== Homo sapiens IMP4 (U3 small nucleolar ribonucleoprotein protein IMP4) (entries 1 to 264 of 528) ==

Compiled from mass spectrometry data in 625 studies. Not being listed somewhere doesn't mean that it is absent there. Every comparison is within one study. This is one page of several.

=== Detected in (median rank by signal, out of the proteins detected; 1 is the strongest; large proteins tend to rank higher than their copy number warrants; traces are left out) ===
  VL-17A cells	no. 660 of 6100 (1 study)
  CHP-212 cells	no. 390 of 1900 (1 study)
  colon organoids	no. 1300 of 7500 (1 study)
  NBL-S cells	no. 1000 of 3900 (1 study)
  fibroblasts (Homo sapiens with Human betaherpesvirus 5)	no. 1300 of 6900 (1 study)
  NCI-H23 cells	no. 1200 of 5400 (2 studies)
  vertebra bone marrow	no. 1200 of 5400 (1 study)
  NLF cells	no. 1000 of 3600 (1 study)
  OV231 cells	no. 1500 of 7200 (1 study)
  PSN1 cells	no. 1600 of 8900 (1 study)
  LP-1 cells	no. 1600 of 8100 (1 study)
  Merkel cell carcinoma xenograft tumor (Homo sapiens with Mus musculus)	no. 1900 of 11000 (1 study)
  QBI-293 cells	no. 1500 of 7000 (1 study)
  RCC4 cells	no. 1500 of 6300 (1 study)
  trophectoderm-like cells	no. 1700 of 8600 (1 study)
  cultured cancer cells	no. 1700 of 8300 (1 study)
  H460 cells	no. 1500 of 6500 (1 study)
  RD cells	no. 1800 of 7700 (2 studies, 1500 to 2000)
  OPM-2 cells	no. 1800 of 8100 (1 study)
  pancreatic cancer cells	no. 1600 of 6300 (3 studies, 670 to 1800)
  OMM2.3 cells	no. 1200 of 3300 (1 study)
  OVCAR-3 cells	no. 2000 of 8700 (2 studies)
  MCF10A cells	no. 1900 of 7200 (5 studies, 1300 to 2700)
  SK-MEL-147 cells	no. 2000 of 8000 (1 study)
  OE33 cells	no. 1700 of 5500 (1 study)
  HSC-6 cells	no. 1300 of 3200 (1 study)
  fibroblasts	no. 2000 of 7300 (3 studies, 1600 to 3700)
  HAP1 cells	no. 2000 of 7100 (10 studies, middle half 1600 to 2500)
  IMR-90 cells	no. 2100 of 7500 (1 study)
  HEL cells	no. 1800 of 5500 (1 study)
  MD55A3 cells	no. 2200 of 7700 (1 study)
  LNCaP AI cells	no. 2000 of 6700 (1 study)
  pelvis bone marrow	no. 1800 of 5500 (1 study)
  LUHMES cells	no. 1700 of 4700 (2 studies, 1600 to 1800)
  LPS141 cells	no. 2000 of 6600 (1 study)
  HCT116 cells	no. 1900 of 5900 (26 studies, middle half 1800 to 2500)
  HaCaT cells	no. 2100 of 7100 (4 studies, 1300 to 2900)
  K562 cells	no. 2000 of 6500 (18 studies, middle half 1600 to 2800)
  BLM cells	no. 2200 of 7700 (1 study)
  colon goblet cells	no. 2100 of 6800 (1 study)
  BE(2)-C cells	no. 2200 of 7400 (1 study)
  prostate cancer cells	no. 2300 of 8400 (2 studies, 2200 to 2400)
  PEO1 cells	no. 2000 of 6300 (1 study)
  HEK293T cells (Homo sapiens with Severe acute respiratory syndrome coronavirus 2)	no. 1900 of 5200 (1 study)
  HepG2 cells	no. 2100 of 6700 (17 studies, middle half 1600 to 2400)
  induced pluripotent stem cells	no. 2300 of 7700 (15 studies, middle half 1900 to 3000)
  brain endothelial cells	no. 2400 of 8500 (1 study)
  iPSC-derived endothelial cells	no. 2100 of 6700 (1 study)
  TEX cells	no. 2100 of 6800 (1 study)
  Huh7 cells	no. 2200 of 7400 (9 studies, middle half 2200 to 2800)
  iPS cells	no. 2200 of 7100 (2 studies)
  Jurkat cells	no. 2100 of 6500 (11 studies, middle half 1900 to 3000)
  SK-MEL-2 cells	no. 2100 of 6600 (1 study)
  SW480 cells	no. 2300 of 7400 (6 studies, 1200 to 5100)
  tumor pericytes	no. 2000 of 5600 (1 study)
  SNU-C5 cells (Homo sapiens with Escherichia coli)	no. 2500 of 9100 (1 study)
  HT-29 cells	no. 2300 of 7500 (5 studies, 1800 to 4400)
  SK-MEL-239 cells	no. 1800 of 4700 (1 study)
  HEK293 cells	no. 2300 of 7000 (33 studies, middle half 1900 to 3300)
  HaCaT cells (Homo sapiens with Human alphaherpesvirus 1)	no. 2100 of 5800 (1 study)
  RH36 cells	no. 1800 of 4300 (1 study)
  kidney endothelial cells	no. 2500 of 8500 (1 study)
  HD-MB03 cells	no. 1800 of 4300 (2 studies, 1500 to 2100)
  ERα-CALUX cells	no. 1900 of 4700 (1 study)
  dermal microvascular endothelial cells	no. 2300 of 6700 (2 studies, 1700 to 2800)
  MOLM-13 cells	no. 2400 of 7600 (2 studies, 1700 to 3100)
  RKO cells	no. 2100 of 5900 (7 studies, 300 to 3400)
  RMG-1 cells	no. 1400 of 2500 (1 study)
  DAOY cells	no. 2300 of 7000 (1 study)
  KBM-7 cells	no. 2400 of 7500 (1 study)
  A549 cells (Homo sapiens with Influenza A virus)	no. 2600 of 8600 (3 studies, 1800 to 2600)
  SNU-C5 cells	no. 2500 of 8000 (1 study)
  1321N1 cells	no. 2900 of 11000 (1 study)
  Panc-1 cells	no. 2300 of 6600 (5 studies, 2100 to 3100)
  N/TERT-1 keratinocytes	no. 2400 of 6900 (1 study)
  LS1034 cells	no. 2500 of 7900 (1 study)
  HEK293T cells	no. 2300 of 6300 (25 studies, middle half 1800 to 3200)
  transplanted colon organoids	no. 2000 of 4700 (1 study)
  NCI-H1975 cells	no. 2600 of 7900 (1 study)
  LS180 cells	no. 3000 of 11000 (1 study)
  HFF-1 cells	no. 2500 of 7200 (2 studies, 1800 to 3100)
  SW1463 cells	no. 2700 of 8600 (1 study)
  mobilized peripheral blood CD34+ cells	no. 2700 of 8300 (1 study)
  T24 cells	no. 2600 of 7700 (2 studies, 2000 to 3100)
  NCI-H2030 cells	no. 2200 of 5600 (2 studies, 2100 to 2300)
  imBMEP-A cells	no. 1700 of 3500 (1 study)
  JeKo-1 cells	no. 2200 of 5500 (1 study)
  aortic endothelial cells	no. 2700 of 8600 (1 study)
  CD4+ CAR-T cells	no. 2100 of 5100 (1 study)
  A431 cells	no. 2600 of 7900 (3 studies, 2300 to 2700)
  CD4+ T cells	no. 2600 of 7700 (2 studies, 750 to 4400)
  HUVEC	no. 2600 of 7500 (4 studies, 2400 to 3900)
  EBC-1 cells	no. 2500 of 7100 (1 study)
  lung adenocarcinoma cells	no. 2500 of 7100 (2 studies, 850 to 4100)
  SH-SY5Y cells	no. 2600 of 7500 (12 studies, middle half 1800 to 3300)
  C3A cells	no. 1800 of 3400 (1 study)
  lung endothelial cells	no. 2800 of 8500 (1 study)
  embryonic stem cells	no. 2500 of 7200 (5 studies, 1500 to 3400)
  A2780 cells	no. 2600 of 7300 (3 studies, 1500 to 2900)
  DU145 cells	no. 2400 of 6200 (2 studies, 2100 to 2600)
  JHOC-5 cells	no. 2500 of 6900 (2 studies, 1800 to 3100)
  293T cells (Homo sapiens with Severe acute respiratory syndrome coronavirus 2)	no. 2600 of 7600 (1 study)
  giant cell tumor of bone cells	no. 2500 of 7000 (1 study)
  CHLA-266 cells	no. 1600 of 2700 (1 study)
  Flp-In 293 cells	no. 2600 of 7700 (1 study)
  SIG-M5 cells	no. 2300 of 5800 (1 study)
  SCC-25 cells	no. 1700 of 3300 (1 study)
  HMy2.C1R cells	no. 2700 of 7700 (1 study)
  MDA-MB-468 cells	no. 2800 of 8800 (2 studies, 2500 to 3200)
  A549 cells (Homo sapiens with Human adenovirus C serotype 5)	no. 2300 of 5600 (1 study)
  SK-N-BE(2)-C cells	no. 2100 of 4700 (1 study)
  HEL92.1.7 cells	no. 2300 of 5800 (1 study)
  rectal cancer	no. 1900 of 4000 (1 study)
  NCI-H1650 cells	no. 1800 of 3300 (1 study)
  iPSC-derived cardiac cells	no. 2500 of 6800 (1 study)
  ChiPS4 cells	no. 1900 of 3900 (1 study)
  A375 cells	no. 2400 of 6100 (11 studies, middle half 2200 to 2900)
  gastric cancer cell lines	no. 2700 of 7500 (1 study)
  OV81.2 cells	no. 2600 of 7200 (1 study)
  CD4+CCR6+ T cells	no. 2200 of 5000 (1 study)
  CD8+ CAR-T cells	no. 2500 of 6400 (1 study)
  T-ALL cells	no. 2700 of 7500 (1 study)
  SK-HEP-1 cells	no. 1900 of 3600 (1 study)
  acute myeloid leukemia cells	no. 2100 of 4300 (1 study)
  U-87 MG cells	no. 2800 of 7900 (2 studies)
  A375R cells	no. 2400 of 5600 (1 study)
  breast cell lines	no. 1500 of 2300 (1 study)
  T-REx-293 cells	no. 2700 of 7100 (2 studies)
  THP-1 cells	no. 2500 of 6100 (10 studies, middle half 2200 to 2900)
  SK-MEL-28 cells	no. 2700 of 7000 (2 studies, 1800 to 3500)
  RPMI-8226 cells	no. 2500 of 6200 (2 studies, 1800 to 3200)
  PC-3 cells	no. 2600 of 6600 (8 studies, middle half 2100 to 2700)
  U2OS cells	no. 2600 of 6600 (12 studies, middle half 2300 to 2900)
  BT-20 cells	no. 2900 of 8100 (1 study)
  Ramos cells	no. 2600 of 6600 (3 studies, 2000 to 4600)
  NB1 cells	no. 3000 of 8300 (2 studies, 2500 to 3500)
  KM12 cells	no. 2700 of 6700 (1 study)
  osteosarcoma cells	no. 2700 of 7100 (1 study)
  MEG-01 cells	no. 2800 of 7300 (2 studies, 2300 to 3300)
  Calu-3 cells	no. 2800 of 7400 (2 studies)
  liver sinusoidal endothelial cells	no. 2700 of 6800 (1 study)
  A549 cells	no. 2700 of 6500 (21 studies, middle half 2000 to 2900)
  Huh7 cells (Homo sapiens with Severe acute respiratory syndrome coronavirus 2)	no. 2500 of 5900 (2 studies, 2500 to 2600)
  MelJuSo cells	no. 2300 of 5000 (2 studies, 2300 to 2400)
  293T cells	no. 2400 of 5400 (2 studies, 2200 to 2600)
  WM239A cells	no. 2800 of 7200 (1 study)
  coronary artery endothelial cells	no. 2300 of 4800 (1 study)
  MCF7 cells	no. 2700 of 6900 (13 studies, middle half 2300 to 3500)
  pluripotent stem cells	no. 2500 of 5600 (1 study)
  skin	no. 2300 of 4700 (1 study)
  HT-1080 cells	no. 2400 of 5000 (5 studies, 1700 to 2600)
  telencephalic organoids	no. 2600 of 5900 (1 study)
  iPSC-derived cardiomyocyte differentiation culture	no. 2200 of 4400 (1 study)
  MIA PaCa-2 cells	no. 2600 of 6100 (9 studies, middle half 1700 to 3100)
  liver endothelial cells	no. 3100 of 8400 (1 study)
  AMO-1 cells	no. 2400 of 5300 (1 study)
  HMC3 cells	no. 3000 of 8100 (2 studies, 2900 to 3100)
  MV4-11 cells	no. 2800 of 6700 (3 studies, 1900 to 3100)
  U937 cells	no. 2600 of 5800 (5 studies, 2300 to 3300)
  leukemic stem/progenitor cells	no. 3000 of 7800 (1 study)
  AML cells	no. 2600 of 5800 (4 studies, 2400 to 3500)
  iPSC-derived midbrain progenitor cells	no. 2800 of 6700 (1 study)
  cardiac endothelial cells	no. 3100 of 8400 (1 study)
  DLD-1 cells	no. 2300 of 4600 (7 studies, 1700 to 3200)
  PLB-985 cells	no. 2600 of 5900 (1 study)
  EA.hy926 cells	no. 3000 of 7900 (2 studies, 2100 to 3900)
  iPSC-derived cardiomyocytes	no. 3200 of 8800 (2 studies, 2400 to 4000)
  HL-60 cells	no. 2600 of 5700 (3 studies, 1000 to 2800)
  Hep3B2.1-7 cells	no. 2800 of 6600 (1 study)
  Flp-In T-REx 293 cells	no. 3100 of 8300 (1 study)
  H441 cells	no. 3000 of 7600 (3 studies, 1500 to 3400)
  skin tumor	no. 2800 of 6500 (1 study)
  KYSE-270 cells	no. 3100 of 8300 (1 study)
  Huh7 cells (Homo sapiens with MERS coronavirus)	no. 2900 of 6900 (1 study)
  skin fibroblasts	no. 3000 of 7300 (2 studies, 2800 to 3100)
  SK-N-BE(2) cells (Homo sapiens with Human alphaherpesvirus 3)	no. 2600 of 5600 (1 study)
  colon cancer cells	no. 2700 of 6100 (1 study)
  ovarian tumor	no. 3100 of 8100 (2 studies, 2700 to 3600)
  Kasumi-1 cells	no. 2500 of 5200 (2 studies, 2200 to 2800)
  neural progenitor cells	no. 3000 of 7300 (3 studies, 2000 to 3200)
  CHME3 cells	no. 2100 of 3800 (1 study)
  HFF-1 cells (Homo sapiens with Human betaherpesvirus 5)	no. 2500 of 5100 (1 study)
  Huh7 cells (Homo sapiens with SARS coronavirus)	no. 2800 of 6500 (1 study)
  LS174T cells	no. 2700 of 6000 (1 study)
  blood outgrowth endothelial cells	no. 3200 of 8300 (1 study)
  AGS cells	no. 2800 of 6500 (2 studies, 2400 to 3300)
  MDA-MB-231 cells	no. 2600 of 5700 (19 studies, middle half 2100 to 3800)
  MM.1S cells	no. 2700 of 5900 (7 studies, 1900 to 4900)
  MCF7 and T47D cells	no. 3000 of 7400 (1 study)
  Hs 578T cells	no. 2700 of 5600 (2 studies, 2400 to 2900)
  D283 Med cells	no. 3500 of 9600 (1 study)
  KG-1a cells	no. 2700 of 6000 (1 study)
  OCI cells	no. 1900 of 2900 (1 study)
  proximal tubular epithelial cells	no. 2800 of 6400 (1 study)
  granulosa cells	no. 2700 of 5700 (1 study)
  SNU-423 cells	no. 2900 of 6600 (1 study)
  bone marrow mesenchymal stem cells	no. 2700 of 5500 (2 studies, 2500 to 2800)
  ovarian clear cell carcinoma cells	no. 2800 of 6100 (1 study)
  HEK293 Flp-In cells	no. 3300 of 8400 (1 study)
  IGROV1 cells	no. 2600 of 5200 (1 study)
  mesenchymal stem cells	no. 3000 of 7200 (2 studies, 3000 to 3100)
  blastocyst	no. 2700 of 5800 (1 study)
  MO3.13 cells	no. 2000 of 3200 (1 study)
  jejunal enteroids	no. 3000 of 6700 (1 study)
  UM-UC-3 cells	no. 2600 of 5200 (1 study)
  induced neurons	no. 3200 of 7600 (3 studies, 2600 to 5600)
  KCNR cells	no. 3400 of 8700 (1 study)
  limbal epithelial stem cells	no. 2400 of 4100 (1 study)
  Calu-3 cells (Homo sapiens with Severe acute respiratory syndrome coronavirus 2)	no. 3200 of 7400 (3 studies, 2900 to 3600)
  adrenal gland	no. 2900 of 6300 (1 study)
  A549 cells (Homo sapiens with Severe acute respiratory syndrome coronavirus 2)	no. 2800 of 6000 (2 studies, 2600 to 3100)
  A549-ACE2 cells (Homo sapiens with Severe acute respiratory syndrome coronavirus 2)	no. 2800 of 5700 (3 studies, 2400 to 3800)
  A-498 cells	no. 3200 of 7400 (1 study)
  OCI-AML2 cells	no. 2700 of 5200 (2 studies, 1600 to 3800)
  skull bone marrow	no. 2500 of 4300 (1 study)
  A549-ACE2 cells	no. 2800 of 5700 (3 studies, 2400 to 3700)
  CD34+ hematopoietic stem/progenitor cells	no. 3100 of 7000 (1 study)
  RC-K8 cells	no. 3300 of 7800 (1 study)
  urothelial tumoroids	no. 2300 of 3800 (1 study)
  SU.86.86 cells	no. 3400 of 7900 (1 study)
  HepAD38 cells	no. 2500 of 4400 (1 study)
  PL-21 cells	no. 2900 of 5700 (1 study)
  enteroids	no. 3000 of 6300 (1 study)
  OCI-AML5 cells	no. 2900 of 5900 (1 study)
  T cells	no. 2700 of 5100 (3 studies, 1700 to 3700)
  MAST109 cells	no. 3600 of 8700 (1 study)
  NB4 cells	no. 3000 of 6000 (1 study)
  stem cell-derived cerebral organoids	no. 2900 of 5600 (1 study)
  cancer cell lines	no. 3200 of 6900 (2 studies, 2400 to 4000)
  umbilical vein endothelial cells	no. 3000 of 5900 (3 studies, 1800 to 3600)
  colorectal cancer organoids	no. 3100 of 6300 (2 studies, 2200 to 4000)
  low-grade serous ovarian carcinoma cell lines	no. 2900 of 5500 (1 study)
  SK-N-SH cells (Homo sapiens with Severe acute respiratory syndrome coronavirus 2)	no. 2700 of 4600 (1 study)
  GAMG cells	no. 3300 of 7000 (2 studies, 2900 to 3700)
  TIG-3 cells	no. 3200 of 6700 (1 study)
  SK-OV-3 cells	no. 2800 of 4800 (1 study)
  Burkitt lymphoma tumor	no. 2800 of 4900 (1 study)
  HPAC cells	no. 3100 of 6100 (1 study)
  22Rv1 cells	no. 2900 of 5200 (7 studies, 2100 to 3700)
  HCT-15 cells	no. 2900 of 5400 (1 study)
  peripheral blood AML blasts	no. 3000 of 5500 (1 study)
  LNCaP cells	no. 3200 of 6400 (4 studies, 3000 to 3700)
  HFFF2 cells (Homo sapiens with Human betaherpesvirus 5)	no. 3300 of 6800 (1 study)
  ES-2 cells	no. 2800 of 4800 (1 study)
  Mast97 cells	no. 3800 of 8700 (1 study)
  OVCAR-8 cells	no. 3200 of 6300 (2 studies, 3100 to 3300)
  KG-1 cells	no. 3100 of 6000 (1 study)
  SD-1 cells	no. 3100 of 5700 (1 study)
  NIH:OVCAR-3 cells	no. 2800 of 4900 (1 study)
  hepatic stellate cells	no. 3200 of 6400 (1 study)
  U1 cells (Homo sapiens with Human immunodeficiency virus 1)	no. 3300 of 6400 (1 study)
  UT-7 cells	no. 3100 of 5900 (1 study)
  SW1990 cells	no. 3500 of 7000 (1 study)
  breast tumor	no. 3100 of 5700 (2 studies, 1600 to 4600)
  OCI-Ly1 cells	no. 3700 of 7900 (1 study)
  Ewing sarcoma cells	no. 3600 of 7300 (1 study)
  KM12L4a cells	no. 3100 of 5600 (1 study)
  H4 cells	no. 3000 of 5100 (1 study)
  SKM-1 cells	no. 3200 of 6000 (1 study)
  medulloblastoma	no. 3800 of 8200 (1 study)
  GP2d cells	no. 3300 of 6200 (1 study)
  cerebral organoids	no. 3600 of 7500 (3 studies, 1700 to 4600)
  THP-1 cells (Homo sapiens with Semliki Forest virus)	no. 2900 of 4900 (1 study)
  SEM cells	no. 3800 of 8100 (1 study)